Rattus norvegicus Myb/SANT DNA-binding domain-containing 2 (Msantd2)

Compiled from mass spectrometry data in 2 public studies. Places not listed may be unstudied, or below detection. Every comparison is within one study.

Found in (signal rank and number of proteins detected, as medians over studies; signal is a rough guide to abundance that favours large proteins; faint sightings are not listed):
• heart primordium | #3900 of 7200 (1 study)
• primitive heart tube | #4300 of 7100 (1 study)
• INS-1E cells | #6900 of 10000 (1 study)